== Equus caballus RBMX, RNA binding motif protein X-linked ==

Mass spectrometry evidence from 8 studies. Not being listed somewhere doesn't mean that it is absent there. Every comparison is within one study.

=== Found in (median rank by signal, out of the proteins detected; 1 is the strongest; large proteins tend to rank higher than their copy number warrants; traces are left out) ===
• superficial digital flexor tendon; rank 440 of 4600 (1 study)
• common digital extensor tendon; rank 410 of 3800 (1 study)
• deep digital flexor tendon; rank 460 of 3900 (1 study)
• endometrium; rank 370 of 2000 (1 study)
• dental pulp; rank 260 of 880 (1 study)
• articular cartilage; rank 480 of 3000 (1 study)
• yolk sac fluid; rank 400 of 660 (1 study)
• synovial fluid; rank 460 of 670 (1 study)
• left atrium; rank 1300 of 4500 (1 study)
• right ventricle; rank 1300 of 4600 (1 study)
• right atrium; rank 1300 of 4800 (1 study)
• myofibroblasts; rank 1200 of 3200 (1 study)
• left ventricle; rank 1400 of 4500 (1 study)